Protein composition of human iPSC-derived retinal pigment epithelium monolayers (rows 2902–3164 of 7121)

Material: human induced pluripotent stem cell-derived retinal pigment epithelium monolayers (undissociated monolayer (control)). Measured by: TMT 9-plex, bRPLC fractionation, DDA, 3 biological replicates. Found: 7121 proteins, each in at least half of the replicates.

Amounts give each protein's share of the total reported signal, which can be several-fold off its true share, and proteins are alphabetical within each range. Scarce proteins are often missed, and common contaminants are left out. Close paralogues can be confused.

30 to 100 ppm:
gene name	protein
AAMDC	Mth938 domain-containing protein
ABCA3	Phospholipid-transporting ATPase ABCA3
ACSF3	Malonate--CoA ligase ACSF3, mitochondrial
ACSL4	Long-chain-fatty-acid--CoA ligase 4
ADI1	Acireductone dioxygenase
ADPGK	ADP-dependent glucokinase
AGFG1	Arf-GAP domain and FG repeat-containing protein 1
AKTIP	AKT-interacting protein
ALDH16A1	Aldehyde dehydrogenase family 16 member A1
ANK2	Ankyrin-2
ARAP1	Arf-GAP with Rho-GAP domain, ANK repeat and PH domain-containing protein 1
ARGLU1	Arginine and glutamate-rich protein 1
ARHGEF17	Rho guanine nucleotide exchange factor 17
ARMCX1	Armadillo repeat-containing X-linked protein 1
ARMCX2	Armadillo repeat-containing X-linked protein 2
ASH2L	Set1/Ash2 histone methyltransferase complex subunit ASH2
ATG3	Ubiquitin-like-conjugating enzyme ATG3
ATPAF2	ATP synthase mitochondrial F1 complex assembly factor 2
BNIP1	Vesicle transport protein SEC20
BOP1	Ribosome biogenesis protein BOP1
CARMIL1	F-actin-uncapping protein LRRC16A
CCDC50	Coiled-coil domain-containing protein 50
CCDC88A	Girdin
CCDC90B	Coiled-coil domain-containing protein 90B, mitochondrial
CCDC91	Coiled-coil domain-containing protein 91
CCS	Copper chaperone for superoxide dismutase
CD47	Leukocyte surface antigen CD47
CEBPZ	CCAAT/enhancer-binding protein zeta
CELF2	CUGBP Elav-like family member 2
CHCHD2/CHCHD2P9	Coiled-coil-helix-coiled-coil-helix domain-containing protein 2
CHMP4A	Charged multivesicular body protein 4a
CHMP6	Charged multivesicular body protein 6
CILP2	Cartilage intermediate layer protein 2
CNBP	CCHC-type zinc finger nucleic acid binding protein
COL9A2	Collagen alpha-2(IX) chain
COX5B	Cytochrome c oxidase subunit 5B, mitochondrial
CPS1	Carbamoyl-phosphate synthase [ammonia], mitochondrial
CSTF2T	Cleavage stimulation factor subunit 2 tau variant
DCTD	Deoxycytidylate deaminase
DDT/DDTL	D-dopachrome decarboxylase
DDX39A	ATP-dependent RNA helicase DDX39A
DDX41	Probable ATP-dependent RNA helicase DDX41
DDX55	ATP-dependent RNA helicase DDX55
DHCR24	Delta(24)-sterol reductase
DHRS13	Dehydrogenase/reductase SDR family member 13
DHX37	Probable ATP-dependent RNA helicase DHX37
DIDO1	Death-inducer obliterator 1
DIP2C	Disco-interacting protein 2 homolog C
DKC1	H/ACA ribonucleoprotein complex subunit DKC1
DRG2	Developmentally-regulated GTP-binding protein 2
EBNA1BP2	Probable rRNA-processing protein EBP2
EGLN1	Egl nine homolog 1
ENOSF1	Mitochondrial enolase superfamily member 1
EPDR1	Mammalian ependymin-related protein 1
EPN1	Epsin-1
ERBIN	Erbin
FAAH	Fatty-acid amide hydrolase 1
FAM120C	Constitutive coactivator of PPAR-gamma-like protein 2
FASTKD2	FAST kinase domain-containing protein 2, mitochondrial
FCSK	L-fucose kinase
FUNDC2	FUN14 domain-containing protein 2
GABARAPL2	Gamma-aminobutyric acid receptor-associated protein-like 2
GABPA	GA-binding protein alpha chain
GALNT7	N-acetylgalactosaminyltransferase 7
GCHFR	GTP cyclohydrolase 1 feedback regulatory protein
GGPS1	Geranylgeranyl pyrophosphate synthase
GIPC1	PDZ domain-containing protein GIPC1
GMPPB	Mannose-1-phosphate guanylyltransferase catalytic subunit beta
GNAQ	Guanine nucleotide-binding protein G(q) subunit alpha
GNG12	Guanine nucleotide-binding protein G(I)/G(S)/G(O) subunit gamma-12
GOLIM4	Golgi integral membrane protein 4
GOLM2	Protein GOLM2
GOSR1	Golgi SNAP receptor complex member 1
GOSR2	Golgi SNAP receptor complex member 2
GPX8	Probable glutathione peroxidase 8
GTF3C3	General transcription factor 3C polypeptide 3
GTPBP1	GTP-binding protein 1
H1-10	Histone H1.10
HDHD2	Haloacid dehalogenase-like hydrolase domain-containing protein 2
HECTD3	E3 ubiquitin-protein ligase HECTD3
HECTD4	Probable E3 ubiquitin-protein ligase HECTD4
HMGN1	Non-histone chromosomal protein HMG-14
HMGN5	High mobility group nucleosome-binding domain-containing protein 5
HNMT	Histamine N-methyltransferase
HOGA1	4-hydroxy-2-oxoglutarate aldolase, mitochondrial
HSPA12A	Heat shock 70 kDa protein 12A
HSPBP1	Hsp70-binding protein 1
HYCC1	Hyccin
IFT140	Intraflagellar transport protein 140 homolog
IFT81	Intraflagellar transport protein 81 homolog
IMPACT	Protein IMPACT
IQSEC1	IQ motif and SEC7 domain-containing protein 1
IRGQ	Immunity-related GTPase family Q protein
ITCH	E3 ubiquitin-protein ligase Itchy homolog
IWS1	Protein IWS1 homolog
JAK1	Tyrosine-protein kinase JAK1
KIF3B	Kinesin-like protein KIF3B
KPNA2	Importin subunit alpha-1
LCMT1	Leucine carboxyl methyltransferase 1
LEMD3	Inner nuclear membrane protein Man1
LIMS1	LIM and senescent cell antigen-like-containing domain protein 1
LIN7A	Protein lin-7 homolog A
LIN7C	Protein lin-7 homolog C
LMF2	Lipase maturation factor 2
LRRC8A	Volume-regulated anion channel subunit LRRC8A
LSM14A	Protein LSM14 homolog A
LSM2	U6 snRNA-associated Sm-like protein LSm2
LSR	Lipolysis-stimulated lipoprotein receptor
LYPLA2	Acyl-protein thioesterase 2
MACROD1	ADP-ribose glycohydrolase MACROD1
MAP2K6	Dual specificity mitogen-activated protein kinase kinase 6
MAP3K7	Mitogen-activated protein kinase kinase kinase 7
MCU	Calcium uniporter protein, mitochondrial
METRNL	Meteorin-like protein
MFAP1	Microfibrillar-associated protein 1
MOB4	MOB-like protein phocein
MROH1	Maestro heat-like repeat-containing protein family member 1
MRPL39	Large ribosomal subunit protein mL39
MRPL41	Large ribosomal subunit protein mL41
MRPL45	Large ribosomal subunit protein mL45
MRPL58	Large ribosomal subunit protein mL62
MRPL9	Large ribosomal subunit protein bL9m
MRPS18B	Small ribosomal subunit protein mS40
MTMR9	Myotubularin-related protein 9
MVD	Diphosphomevalonate decarboxylase
MYO9B	Unconventional myosin-IXb
NAA35	N-alpha-acetyltransferase 35, NatC auxiliary subunit
NAA50	N-alpha-acetyltransferase 50
NAPG	Gamma-soluble NSF attachment protein
NCBP3	Nuclear cap-binding protein subunit 3
NCEH1	Neutral cholesterol ester hydrolase 1
NCOR2	Nuclear receptor corepressor 2
NDUFA11	NADH dehydrogenase [ubiquinone] 1 alpha subcomplex subunit 11
NDUFA13	NADH dehydrogenase [ubiquinone] 1 alpha subcomplex subunit 13
NDUFC2/NDUFC2-KCTD14	NADH dehydrogenase [ubiquinone] 1 subunit C2
NECAP2	Adaptin ear-binding coat-associated protein 2
NFU1	NFU1 iron-sulfur cluster scaffold homolog, mitochondrial
NHP2	H/ACA ribonucleoprotein complex subunit 2
NOS1AP	Carboxyl-terminal PDZ ligand of neuronal nitric oxide synthase protein
NRBP2	Nuclear receptor-binding protein 2
NRP2	Neuropilin-2
NT5C	5'(3')-deoxyribonucleotidase, cytosolic type
NTMT1	N-terminal Xaa-Pro-Lys N-methyltransferase 1
NUDT12	NAD-capped RNA hydrolase NUDT12
NUDT2	Bis(5'-nucleosyl)-tetraphosphatase [asymmetrical]
NUDT9	ADP-ribose pyrophosphatase, mitochondrial
NUP37	Nucleoporin Nup37
NUP85	Nuclear pore complex protein Nup85
OGFR	Opioid growth factor receptor
OLFML3	Olfactomedin-like protein 3
OPCML/NTM	Opioid-binding protein/cell adhesion molecule
OTX2	Homeobox protein OTX2
P3H4	Endoplasmic reticulum protein SC65
PARD3	Partitioning defective 3 homolog
PARD6B	Partitioning defective 6 homolog beta
PCOLCE2	Procollagen C-endopeptidase enhancer 2
PDLIM1	PDZ and LIM domain protein 1
PDXP	Chronophin
PEF1	Peflin
PELO	Protein pelota homolog
PIP4K2C	Phosphatidylinositol 5-phosphate 4-kinase type-2 gamma
PKN1	Serine/threonine-protein kinase N1
PLTP	Phospholipid transfer protein
PML	Protein PML
PNPLA4	Patatin-like phospholipase domain-containing protein 4
PNPLA8	Calcium-independent phospholipase A2-gamma
POFUT1	GDP-fucose protein O-fucosyltransferase 1
POFUT2	GDP-fucose protein O-fucosyltransferase 2
POGZ	Pogo transposable element with ZNF domain
POLR2H	DNA-directed RNA polymerases I, II, and III subunit RPABC3
PPFIBP1	Liprin-beta-1
PPOX	Protoporphyrinogen oxidase
PPP1R10	Serine/threonine-protein phosphatase 1 regulatory subunit 10
PPP1R12C	Protein phosphatase 1 regulatory subunit 12C
PPP1R13B	Apoptosis-stimulating of p53 protein 1
PPP1R8	Nuclear inhibitor of protein phosphatase 1
PPP3CA	Protein phosphatase 3 catalytic subunit alpha
PPP4R2	Serine/threonine-protein phosphatase 4 regulatory subunit 2
PRCC	Proline-rich protein PRCC
PRPF4	U4/U6 small nuclear ribonucleoprotein Prp4
PSME3	Proteasome activator complex subunit 3
PTER	N-acetyltaurine hydrolase
PTPMT1	Phosphatidylglycerophosphatase and protein-tyrosine phosphatase 1
QSOX1	Sulfhydryl oxidase 1
RAB23	Ras-related protein Rab-23
RAB8B	Ras-related protein Rab-8B
RBBP5	Retinoblastoma-binding protein 5
RBM17	Splicing factor 45
RBM19	Probable RNA-binding protein 19
RBM27	RNA-binding protein 27
RCOR1	REST corepressor 1
RELA	Transcription factor p65
RFC2	Replication factor C subunit 2
RHEB	GTP-binding protein Rheb
RHOT1	Mitochondrial Rho GTPase 1
RIF1	Telomere-associated protein RIF1
RMC1	Regulator of MON1-CCZ1 complex
RNF20	E3 ubiquitin-protein ligase BRE1A
RP2	Protein XRP2
RPL27	Large ribosomal subunit protein eL27
RPL34	Large ribosomal subunit protein eL34
RPS13	Small ribosomal subunit protein uS15
RPTOR	Regulatory-associated protein of mTOR
RRAS2	Ras-related protein R-Ras2
S100A13	Protein S100-A13
SAR1B	Small COPII coat GTPase SAR1B
SAT2	Thialysine N-epsilon-acetyltransferase
SCAMP4	Secretory carrier-associated membrane protein 4
SCRN3	Secernin-3
SDF2L1	Stromal cell-derived factor 2-like protein 1
SETDB1	Histone-lysine N-methyltransferase SETDB1
SF3B4	Splicing factor 3B subunit 4
SIL1	Nucleotide exchange factor SIL1
SLIRP	SRA stem-loop-interacting RNA-binding protein, mitochondrial
SLIT2	Slit homolog 2 protein
SMAP1	Stromal membrane-associated protein 1
SMARCC1	SWI/SNF complex subunit SMARCC1
SMC4	Structural maintenance of chromosomes protein 4
SMG1	Serine/threonine-protein kinase SMG1
SMG8	Nonsense-mediated mRNA decay factor SMG8
SMN1	Survival motor neuron protein
SMYD5	Protein-lysine N-trimethyltransferase SMYD5
SORL1	Sortilin-related receptor
SPG11	Spatacsin
SRSF4	Serine/arginine-rich splicing factor 4
STIM2	Stromal interaction molecule 2
STX18	Syntaxin-18
STX8	Syntaxin-8
SUMF2	Inactive C-alpha-formylglycine-generating enzyme 2
SURF1	Surfeit locus protein 1
SVIL	Supervillin
SYMPK	Symplekin
TAP1	Antigen peptide transporter 1
TBC1D1	TBC1 domain family member 1
TGFBRAP1	Transforming growth factor-beta receptor-associated protein 1
TIA1	Cytotoxic granule associated RNA binding protein TIA1
TIMM10	Mitochondrial import inner membrane translocase subunit Tim10
TM9SF1	Transmembrane 9 superfamily member 1
TMEM192	Transmembrane protein 192
TMEM97	Sigma intracellular receptor 2
TMLHE	Trimethyllysine dioxygenase, mitochondrial
TMSB4X	Thymosin beta-4
TMX2	Thioredoxin-related transmembrane protein 2
TOM1L2	TOM1-like protein 2
TP53I3	Quinone oxidoreductase PIG3
TRAPPC11	Trafficking protein particle complex subunit 11
TRAPPC12	Trafficking protein particle complex subunit 12
TRRAP	Transformation/transcription domain-associated protein
UBXN1	UBX domain-containing protein 1
UFM1	Ubiquitin-fold modifier 1
URB1	Nucleolar pre-ribosomal-associated protein 1
VCPIP1	Deubiquitinating protein VCPIP1
VPS25	Vacuolar protein-sorting-associated protein 25
VPS37B	Vacuolar protein sorting-associated protein 37B
VRK1	Serine/threonine-protein kinase VRK1
WDR19	WD repeat-containing protein 19
WDR3	WD repeat-containing protein 3
WDR35	WD repeat-containing protein 35
WDR48	WD repeat-containing protein 48
ZC3H15	Zinc finger CCCH domain-containing protein 15
ZC3H18	Zinc finger CCCH domain-containing protein 18
ZFYVE26	Zinc finger FYVE domain-containing protein 26
ZW10	Centromere/kinetochore protein zw10 homolog